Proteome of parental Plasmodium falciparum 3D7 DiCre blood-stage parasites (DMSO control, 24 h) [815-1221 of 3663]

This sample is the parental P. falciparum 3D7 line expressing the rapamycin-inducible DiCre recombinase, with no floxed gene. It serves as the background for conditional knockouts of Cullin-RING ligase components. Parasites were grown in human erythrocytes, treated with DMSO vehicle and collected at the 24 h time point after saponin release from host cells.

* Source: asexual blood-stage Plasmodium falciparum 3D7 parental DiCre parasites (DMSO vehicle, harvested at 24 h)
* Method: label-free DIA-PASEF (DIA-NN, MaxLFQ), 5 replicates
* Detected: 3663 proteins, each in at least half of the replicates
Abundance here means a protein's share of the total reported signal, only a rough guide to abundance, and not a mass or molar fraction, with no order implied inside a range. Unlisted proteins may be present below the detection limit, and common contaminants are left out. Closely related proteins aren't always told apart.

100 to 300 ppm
Gene,Protein name
AAT1,Putative amino acid transporter AAT1
APE1,DNA-(apurinic or apyrimidinic site) endonuclease
APN1,Apurinic-apyrimidinic endonuclease 1
CBP2,CX3CL1-binding protein 2
CLAG3.1,Cytoadherence-linked asexual protein 3.1
DDX31,ATP-dependent DNA helicase DDX31
EIF6,Eukaryotic translation initiation factor 6
ERD2,ER lumen protein-retaining receptor
FEN1,Flap endonuclease 1
FP1,Falcipain-1
GAK,GTP:AMP phosphotransferase
GAP45,Glideosome-associated protein 45
IscS,Cysteine desulfurase IscS
LipL1,Lipoate--protein ligase 1
LSM1,U6 snRNA-associated Sm-like protein LSm1
LSM5,U6 snRNA-associated Sm-like protein LSm5
LytB,"4-hydroxy-3-methylbut-2-enyl diphosphate reductase, apicoplast"
MAL8P1.31,Anamorsin homolog
MSP2,Merozoite surface protein 2
NMT,Glycylpeptide N-tetradecanoyltransferase
PDX2,Pyridoxal 5'-phosphate synthase subunit PDX2
PES,Pescadillo homolog
PF13_0023,Probable DNA-directed RNA polymerase II subunit RPB11
PF14_0366,DNA primase small subunit
PF14_0444,Uncharacterized protein PF3D7_1446700
PF3D7_0104800,"Novel putative transporter 1, putative"
PF3D7_0106700,Small ribosomal subunit assembling AARP2 protein
PF3D7_0108700,"Secreted ookinete protein, putative"
PF3D7_0109400,Tubulin-specific chaperone A
PF3D7_0110500,"Bromodomain protein, putative"
PF3D7_0111800,"Eukaryotic translation initiation factor 4E, putative"
PF3D7_0113200,Uncharacterized protein
PF3D7_0203700,"Protein MAK16, putative"
PF3D7_0204200,Uncharacterized protein
PF3D7_0205500,"DNA-directed RNA polymerase II 16 kDa subunit, putative"
PF3D7_0205600,Uncharacterized protein
PF3D7_0206700,Adenylosuccinate lyase
PF3D7_0208200,KRR1 small subunit processome component
PF3D7_0208500,Acyl carrier protein
PF3D7_0209400,Sugar phosphate phosphatase
PF3D7_0211200,Ras-related protein Rab-5A
PF3D7_0212400,Uncharacterized protein
PF3D7_0212500,Uncharacterized protein
PF3D7_0217100,ATP synthase subunit alpha
PF3D7_0302800,"RNA-binding protein, putative"
PF3D7_0303300,"DNA-directed RNA polymerases I, II, and III subunit RPABC2, putative"
PF3D7_0304200,EH domain-containing protein
PF3D7_0305200,GRIP and coiled-coil domain-containing protein
PF3D7_0305300,"Transporter, putative"
PF3D7_0308900,"Splicing factor 3B subunit 1, putative"
PF3D7_0310300,"Phosphoglycerate mutase, putative"
PF3D7_0311600,Dolichyl-diphosphooligosaccharide--protein glycosyltransferase subunit 1
PF3D7_0312300,"26S proteasome regulatory subunit RPN12, putative"
PF3D7_0312500,"Major facilitator superfamily-related transporter, putative"
PF3D7_0314100.1,"Vesicle transport v-SNARE protein, putative"
PF3D7_0316500,"Kinetochore protein NUF2, putative"
PF3D7_0317800,"26S proteasome non-ATPase regulatory subunit 9, putative"
PF3D7_0320100,Protein transport protein SEC22
PF3D7_0320500,nicotinamidase
PF3D7_0323700,"U4/U6.U5 tri-snRNP-associated protein 1, putative"
PF3D7_0402400,Uncharacterized protein
PF3D7_0403700,"Pre-mRNA-splicing factor CLF1, putative"
PF3D7_0404300,RanBD1 domain-containing protein
PF3D7_0409400,Chaperone protein DnaJ
PF3D7_0409600,"Replication protein A1, large subunit"
PF3D7_0410600,Hsp70 nucleotide exchange factor FES1
PF3D7_0410800,Asparagine-rich protein
PF3D7_0410900,Uncharacterized protein
PF3D7_0413500,"Serine/threonine-protein phosphatase PGAM5, mitochondrial"
PF3D7_0415300,Cyclin-dependent kinase 2 homolog
PF3D7_0415700,Uncharacterized protein
PF3D7_0417300,"LETM1-like protein, putative"
PF3D7_0417400,Uncharacterized protein
PF3D7_0417500.1,Memo-like protein
PF3D7_0418500,Trafficking protein particle complex subunit
PF3D7_0419800,"60S ribosomal protein L7ae/L30e, putative"
PF3D7_0420600,Uncharacterized protein
PF3D7_0501800,Protein HIRA
PF3D7_0504000,Cation transporting P-ATPase
PF3D7_0504600,3-methyl-2-oxobutanoate dehydrogenase (2-methylpropanoyl-transferring)
PF3D7_0505200,"Actin-like protein, putative"
PF3D7_0505700,Uncharacterized protein
PF3D7_0505900,"Mediator of RNA polymerase II transcription subunit 11, putative"
PF3D7_0506900,Rhomboid-like protease
PF3D7_0507600,"Protein CAF40, putative"
PF3D7_0508300,Triose phosphate transporter
PF3D7_0508700,"Pre-mRNA-processing ATP-dependent RNA helicase PRP5, putative"
PF3D7_0509000,"Alpha-soluble NSF attachment protein, putative"
PF3D7_0509400,DNA-directed RNA polymerase subunit
PF3D7_0510100,KHDC4/BBP-like KH-domain type I domain-containing protein
PF3D7_0510500,DNA topoisomerase 1
PF3D7_0512200,Glutathione synthetase
PF3D7_0518200,SWIB/MDM2 domain-containing protein
PF3D7_0518500,RNA helicase
PF3D7_0519000,"Histone RNA hairpin-binding protein, putative"
PF3D7_0519800,"EELM2 domain-containing protein, putative"
PF3D7_0520300,U6 snRNA-associated Sm-like protein LSm2
PF3D7_0520600,Bis(5'-nucleosyl)-tetraphosphatase [asymmetrical]
PF3D7_0520700,"CDC73 domain-containing protein, putative"
PF3D7_0521700,ATP-dependent RNA helicase
PF3D7_0524700,"Mitochondrial import receptor subunit TOM22, putative"
PF3D7_0525800,"Inner membrane complex protein 1g, putative"
PF3D7_0527600,DNA polymerase delta subunit 3
PF3D7_0527900,RNA helicase
PF3D7_0528800,"Nucleolar preribosomal GTPase, putative"
PF3D7_0529400.1,Uncharacterized protein
PF3D7_0602100,"ATP-dependent RNA helicase, putative"
PF3D7_0602200,"MYND-type zinc finger protein, putative"
PF3D7_0603500,Cation/H+ antiporter
PF3D7_0606200,"Ubiquitin-conjugating enzyme E2 PEX4, putative"
PF3D7_0606500,"Polypyrimidine tract-binding protein, putative"
PF3D7_0606600,WD repeat-containing protein
PF3D7_0610200,"RNA-binding protein 25, putative"
PF3D7_0615600,"Zinc finger protein, putative"
PF3D7_0616200,Kinetochore protein NDC80
PF3D7_0618700,"Trafficking protein particle complex subunit 6A, putative"
PF3D7_0620500,Cleavage stimulation factor 50 kDa subunit
PF3D7_0621300,mRNA-binding protein PUF3
PF3D7_0622200,Threonylcarbamoyladenosine tRNA methylthiotransferase
PF3D7_0623100,"Nuclear polyadenylated RNA-binding protein NAB2, putative"
PF3D7_0623500,Superoxide dismutase [Fe]
PF3D7_0626000,Uncharacterized protein
PF3D7_0627800,acetate--CoA ligase
PF3D7_0629100,nicotinate phosphoribosyltransferase
PF3D7_0630500,"Ribosome biogenesis protein YTM1, putative"
PF3D7_0702300,Sporozoite threonine and asparagine-rich protein
PF3D7_0702900,"Centrin, putative"
PF3D7_0704200,"tRNA m5C-methyltransferase, putative"
PF3D7_0707700,E3 ubiquitin-protein ligase CHIP
PF3D7_0707900,Ribosome biogenesis protein NSA2 homolog
PF3D7_0710100,Uncharacterized protein
PF3D7_0710200,Uncharacterized protein
PF3D7_0714500,"Transcription elongation factor s-II, putative"
PF3D7_0715800,"Drug/metabolite transporter DMT1, putative"
PF3D7_0715900,"Cation diffusion facilitator family protein, putative"
PF3D7_0716000,"RNA-binding protein, putative"
PF3D7_0718500,Prefoldin subunit 3
PF3D7_0721400,"Rhoptry protein, putative"
PF3D7_0723900,"RNA-binding protein, putative"
PF3D7_0725200,"Mago nashi protein homologue, putative"
PF3D7_0725300,WD repeat-containing protein
PF3D7_0726500,"Ubiquitin carboxyl-terminal hydrolase, putative"
PF3D7_0726900,Mitochondrial import inner membrane translocase subunit TIM50
PF3D7_0727800,"Cation transporting ATPase, putative"
PF3D7_0730900,EMP1-trafficking protein
PF3D7_0807200,Uncharacterized protein
PF3D7_0808400,"Coatomer subunit epsilon, putative"
PF3D7_0815500,Uncharacterized protein
PF3D7_0817300,Asparagine-rich antigen
PF3D7_0821600,"Polyribonucleotide 5'-hydroxyl-kinase Clp1, putative"
PF3D7_0826100,HECT-type E3 ubiquitin transferase
PF3D7_0826500,RING-type E3 ubiquitin transferase
PF3D7_0829200,Prohibitin
PF3D7_0830400,"CRA domain-containing protein, putative"
PF3D7_0832000,Stevor
PF3D7_0832200.1,Plasmodium RESA N-terminal domain-containing protein
PF3D7_0904400,Signal peptidase complex subunit 3
PF3D7_0905100,"Nucleoporin NUP221, putative"
PF3D7_0905800,TFIIS N-terminal domain-containing protein
PF3D7_0906600,"Zinc finger protein, putative"
PF3D7_0909300,Apoptosis-related protein
PF3D7_0909400,"Exoribonuclease, putative"
PF3D7_0909600,Uncharacterized protein
PF3D7_0910800,"Cytosolic Fe-S cluster assembly factor NBP35, putative"
PF3D7_0910900,DNA primase large subunit
PF3D7_0912500,"SAP domain-containing protein, putative"
PF3D7_0912800,tRNA (adenine(58)-N(1))-methyltransferase non-catalytic subunit TRM6
PF3D7_0913000,DUF2423 domain-containing protein
PF3D7_0913400,Translation elongation factor P/YeiP central domain-containing protein
PF3D7_0914200,"Phospholipid or glycerol acyltransferase, putative"
PF3D7_0914400,At4g15545-like C-terminal domain-containing protein
PF3D7_0917500,J domain-containing protein
PF3D7_0917600,RNA helicase
PF3D7_0918900,glutamate--cysteine ligase
PF3D7_0919700,Pyridoxal phosphate homeostasis protein
PF3D7_0924700,"Splicing factor 3A subunit 3, putative"
PF3D7_0926700,"Glutamine-dependent NAD(+) synthetase, putative"
PF3D7_0927900,Phosphatidylserine decarboxylase proenzyme
PF3D7_0932800,"Importin alpha re-exporter, putative"
PF3D7_0934700,"UBX domain-containing protein, putative"
PF3D7_1001600,Exported lipase 2
PF3D7_1001900,Pv-fam-h protein
PF3D7_1004300,"E3 ubiquitin-protein ligase, putative"
PF3D7_1013100,"U3 small nucleolar RNA-associated protein 13, putative"
PF3D7_1013600,Uncharacterized protein
PF3D7_1014600,Transcriptional coactivator ADA2
PF3D7_1016400,non-specific serine/threonine protein kinase
PF3D7_1019000,"Eukaryotic translation initiation factor subunit eIF2A, putative"
PF3D7_1020700,RNA cytidine acetyltransferase
PF3D7_1021400,Transmembrane 9 superfamily member
PF3D7_1021500,ATP-dependent RNA helicase
PF3D7_1027100,"U3 small nucleolar ribonucleoprotein protein MPP10, putative"
PF3D7_1030100,RNA helicase
PF3D7_1032500,Derlin
PF3D7_1032800,Leucine-rich repeat protein
PF3D7_1032900,"RNA polymerase II-associated protein 1, putative"
PF3D7_1033100,S-adenosylmethionine decarboxylase/ornithine decarboxylase
PF3D7_1034000,"Sec1 family protein, putative"
PF3D7_1037700,Enhancer of rudimentary homolog
PF3D7_1102500,Plasmodium RESA N-terminal domain-containing protein
PF3D7_1103600,"Actin-like protein, putative"
PF3D7_1103800,"CCR4-NOT transcription complex subunit 1, putative"
PF3D7_1104100,"Syntaxin, Qa-SNARE family"
PF3D7_1105300,Uncharacterized protein
PF3D7_1108500,"Succinate--CoA ligase [ADP-forming] subunit alpha, mitochondrial"
PF3D7_1111100,"Replication factor C subunit 5, putative"
PF3D7_1111300,"Protein transport protein BOS1, putative"
PF3D7_1111500,acylphosphatase
PF3D7_1112500,"RNA transcription, translation and transport factor protein, putative"
PF3D7_1113100,Protein tyrosine phosphatase
PF3D7_1113700,Lactoylglutathione lyase
PF3D7_1114200,"GTPase-activating protein, putative"
PF3D7_1115800,Uncharacterized protein
PF3D7_1116400,Guanine nucleotide-exchange factor SEC12
PF3D7_1118100,AP complex subunit sigma
PF3D7_1119800,"Alternative splicing factor ASF-1, putative"
PF3D7_1120400,"Alpha/beta hydrolase fold domain containing protein, putative"
PF3D7_1120500,"tRNA nucleotidyltransferase, putative"
PF3D7_1121100,Uncharacterized protein
PF3D7_1121700,Protein GCN20
PF3D7_1122400,Uncharacterized protein
PF3D7_1124300,Uncharacterized protein
PF3D7_1124800,Ribosome biogenesis regulatory protein
PF3D7_1128000.1,Uncharacterized protein
PF3D7_1128400,Bifunctional farnesyl/geranylgeranyl diphosphate synthase
PF3D7_1129600,"Phosphatidylinositol-4-phosphate 5-kinase, putative"
PF3D7_1130700,"Structural maintenance of chromosomes protein 1, putative"
PF3D7_1131000,"RNA-binding protein s1, putative"
PF3D7_1131100,"Serpentine receptor, putative"
PF3D7_1133200,Erythrocyte membrane protein pfemp3
PF3D7_1133800,"RNA (Uracil-5-)methyltransferase, putative"
PF3D7_1134700,DNA-directed RNA polymerase subunit beta
PF3D7_1135900,"3-oxo-5-alpha-steroid 4-dehydrogenase, putative"
PF3D7_1136400,"Signal recognition particle subunit SRP72, putative"
PF3D7_1136800,"DnaJ protein, putative"
PF3D7_1140800,CID domain-containing protein
PF3D7_1142100,J domain-containing protein
PF3D7_1143300,"DNA-directed RNA polymerases I and III subunit RPAC1, putative"
PF3D7_1144500,SUMO-activating enzyme subunit 1
PF3D7_1146000,"Ribosome assembly protein 4, putative"
PF3D7_1147300,Uncharacterized protein
PF3D7_1148700,Plasmodium RESA N-terminal domain-containing protein
PF3D7_1200700,Acyl-CoA synthetase
PF3D7_1202100.1,"SRAP domain-containing protein, putative"
PF3D7_1202200,Mitochondrial phosphate carrier protein
PF3D7_1202700,AATF leucine zipper-containing domain-containing protein
PF3D7_1206800,Uncharacterized protein
PF3D7_1208900,"Protein phosphatase PPM11, putative"
PF3D7_1210600,Kelch domain-containing protein
PF3D7_1212100,"Peripheral plastid protein 1, putative"
PF3D7_1212400,peptidylprolyl isomerase
PF3D7_1212500,Glycerol-3-phosphate 1-O-acyltransferase
PF3D7_1214100,"GPI ethanolamine phosphate transferase 3, putative"
PF3D7_1215400,Uncharacterized protein
PF3D7_1215900,"Serpentine receptor, putative"
PF3D7_1216300,Signal recognition particle subunit SRP19
PF3D7_1218200,Symplekin C-terminal domain-containing protein
PF3D7_1221200,Uncharacterized protein
PF3D7_1222100,Uncharacterized protein
PF3D7_1223400,"Phospholipid-transporting ATPase, putative"
PF3D7_1224400,"WD repeat-containing protein, putative"
PF3D7_1225600,Uncharacterized protein PF3D7_1225600
PF3D7_1225700,"VAC14 domain-containing protein, putative"
PF3D7_1226700,"U3 small nucleolar RNA-interacting protein 2, putative"
PF3D7_1227600,Uncharacterized protein
PF3D7_1227800,"Elongator complex protein 3, putative"
PF3D7_1229100,Multidrug resistance-associated protein 2
PF3D7_1229300,Rhoptry protein
PF3D7_1231800,"Asparagine-rich protein, putative"
PF3D7_1232300,"Cytochrome b5, putative"
PF3D7_1234500,Uncharacterized protein
PF3D7_1234900,CHCH domain-containing protein
PF3D7_1235300,"CCR4-NOT transcription complex subunit 4, putative"
PF3D7_1238500,Uncharacterized protein
PF3D7_1239800,Uncharacterized protein
PF3D7_1241800,ATP-dependent RNA helicase
PF3D7_1244600,ADP-ribosylation factor GTPase-activating protein
PF3D7_1244800,"Translation machinery-associated protein 46, putative"
PF3D7_1245100,"Kinesin-13, putative"
PF3D7_1301600,Erythrocyte binding antigen-140
PF3D7_1302100,Gamete antigen 27/25
PF3D7_1303200.1,"SNARE protein, putative"
PF3D7_1304100,DNA ligase
PF3D7_1305300,"Translational activator GCN1, putative"
PF3D7_1305900,Uncharacterized protein
PF3D7_1306600,V-type proton ATPase subunit H
PF3D7_1309300,"U4/U6 small nuclear ribonucleoprotein PRP3, putative"
PF3D7_1310700,"RNA-binding protein, putative"
PF3D7_1311300,ATP synthase subunit gamma
PF3D7_1311400,AP-1 complex subunit mu-1
PF3D7_1313900,"Ankyrin-repeat protein, putative"
PF3D7_1315400,"Zinc finger (CCCH type) protein, putative"
PF3D7_1315900,Exportin-T
PF3D7_1316500,"Pre-mRNA-processing factor 40, putative"
PF3D7_1317000,"U4/U6.U5 tri-snRNP-associated protein 2, putative"
PF3D7_1319300,tRNA (guanine(26)-N(2))-dimethyltransferase
PF3D7_1322000,"Nucleoside-diphosphatase, putative"
PF3D7_1324800,Dihydrofolate synthase/folylpolyglutamate synthase
PF3D7_1325000,"U6 snRNA-associated Sm-like protein LSm6, putative"
PF3D7_1325400,Malaria antigen
PF3D7_1326300,"RNA-binding protein, putative"
PF3D7_1326400,Translation initiation factor eIF2B subunit gamma
PF3D7_1329100,"Myosin F, putative"
PF3D7_1333300,"Transmembrane emp24 domain-containing protein, putative"
PF3D7_1333800,"Voldacs domain-containing protein, putative"
PF3D7_1336900,tryptophan--tRNA ligase
PF3D7_1340300,"Nucleolar complex protein 2, putative"
PF3D7_1340700,Ras-related protein Rab-11B
PF3D7_1341900,"V-type proton ATPase subunit D, putative"
PF3D7_1342800,phosphoenolpyruvate carboxykinase (ATP)
PF3D7_1343300,"CDT1-like protein, putative"
PF3D7_1343900,"U4/U6 small nuclear ribonucleoprotein PRP4, putative"
PF3D7_1345800,Uncharacterized protein
PF3D7_1345900,Kinetochore protein SPC25
PF3D7_1351100,Uncharacterized protein
PF3D7_1351800.2,Glutaredoxin domain-containing protein
PF3D7_1352400,Uncharacterized protein
PF3D7_1352700,"Intron-binding protein aquarius, putative"
PF3D7_1354300,Putative rRNA methyltransferase
PF3D7_1355300,"Histone-lysine N-methyltransferase, putative"
PF3D7_1355500,Serine/threonine-protein phosphatase T
PF3D7_1357700,"U3 small nucleolar RNA-associated protein 21, putative"
PF3D7_1358100,"Sas10 domain-containing protein, putative"
PF3D7_1358900,"GTP-binding protein, putative"
PF3D7_1359600,K Homology domain-containing protein
PF3D7_1361100,Protein transport protein Sec24A
PF3D7_1362300,Calcium load-activated calcium channel
PF3D7_1365500,"Aminomethyltransferase, mitochondrial, putative"
PF3D7_1366300,Uncharacterized protein
PF3D7_1367100,"U1 small nuclear ribonucleoprotein 70 kDa homolog, putative"
PF3D7_1368600,Mitochondrial import inner membrane translocase subunit
PF3D7_1368900,Arabinogalactan protein
PF3D7_1371800,Uncharacterized protein
PF3D7_1372400,Acyl-CoA synthetase
PF3D7_1401600,Plasmodium RESA N-terminal domain-containing protein
PF3D7_1404100,"Cytochrome c, putative"
PF3D7_1405800,Ribosome biogenesis protein BOP1 homolog
PF3D7_1405900,"RNA-binding protein, putative"
PF3D7_1406300,Glycerophosphodiester phosphodiesterase
PF3D7_1406700,Vacuolar protein sorting-associated protein 29
PF3D7_1407200,t-SNARE coiled-coil homology domain-containing protein
PF3D7_1409400,COPI associated protein
PF3D7_1409600,Phosphoglycerate mutase
PF3D7_1410200,CTP synthase
PF3D7_1412100,"Mini-chromosome maintenance complex-binding protein, putative"
PF3D7_1413900,"DnaJ protein, putative"
PF3D7_1415000,Uracil-DNA glycosylase
PF3D7_1415300,"RNA-binding protein Nova-1, putative"
PF3D7_1415400,Btz domain-containing protein
PF3D7_1416900,"Prefoldin subunit 2, putative"
PF3D7_1417200,"NOT family protein, putative"
PF3D7_1420600,"Pantothenate kinase 1, putative"
PF3D7_1422700,Glutamic acid-rich protein
PF3D7_1422800,"Actin-related protein, putative"
PF3D7_1426700,Phosphoenolpyruvate carboxylase
PF3D7_1431600,"Succinate--CoA ligase [ADP-forming] subunit beta, mitochondrial"
PF3D7_1432800,"HP12 protein homolog, putative"
PF3D7_1433300,"Chromatin assembly factor 1 P55 subunit, putative"
PF3D7_1435400,ER membrane protein complex subunit 4
PF3D7_1435500,Clathrin light chain
PF3D7_1437000,"N-acetyltransferase, GNAT family, putative"
PF3D7_1438500,"Cleavage and polyadenylation specificity factor subunit 3, putative"
PF3D7_1438600,Uncharacterized protein
PF3D7_1439700,Leucine carboxyl methyltransferase 1
PF3D7_1440100,Rad21/Rec8-like protein N-terminal domain-containing protein
PF3D7_1442100,"Replication factor A protein 3, putative"
PF3D7_1445200,ATP-dependent RNA helicase
PF3D7_1446500,"Nucleoporin NUP313, putative"
PF3D7_1446900,"Glutaminyl-peptide cyclotransferase, putative"
PF3D7_1447200,Transcription initiation factor IIF subunit alpha
PF3D7_1448600,"SNARE protein, putative"
PF3D7_1449500,"AP2 domain transcription factor AP2-O5, putative"
PF3D7_1451200,Uncharacterized protein
PF3D7_1452000,Rhoptry neck protein 2
PF3D7_1454200,Uncharacterized protein
PF3D7_1455400,Hemolysin III
PF3D7_1457400,Uncharacterized protein
PF3D7_1457700,"Large ribosomal subunit nuclear export factor, putative"
PF3D7_1458400,Aminodeoxychorismate lyase
PF3D7_1459600,ENTH domain-containing protein
PF3D7_1460600,Inner membrane complex sub-compartment protein 3
PF3D7_1463200,"Replication factor C subunit 3, putative"
PF3D7_1463300,DNA polymerase alpha subunit B
PF3D7_1464900,"ATP-dependent zinc metalloprotease FTSH, putative"
PF3D7_1466800,Uncharacterized protein
PF3D7_1466900,Rhoptry protein
PF3D7_1471200,"Inorganic anion exchanger, inorganic anion antiporter"
PF3D7_1471400,Diacylglycerol kinase
PF3D7_1474000,Uncharacterized protein
PF3D7_1474500,"Splicing factor 3A subunit 1, putative"
PF3D7_1474600,"Vacuole membrane protein 1, putative"
PF3D7_1474900,"Trailer hitch homolog, putative"
PF3D7_1476300,Plasmodium RESA N-terminal domain-containing protein
PF3D7_1478600,EMP1-trafficking protein
PF41,Merozoite surface protein P41
PFC0760c,Protein PFC0760c
PFD0725c,ATPase ASNA1 homolog
PFD1115c,Uncharacterized protein PFD1115c
PFS38,Merozoite surface protein P38
pfsec23,Protein transport protein SEC23
PLSCR,Phospholipid scramblase
PMV,Plasmepsin V
Q8II87,
SODB,Superoxide dismutase [Fe]
TEX1,Trophozoite exported protein 1
TMK,Thymidylate kinase
VPS26,Vacuolar protein sorting-associated protein 26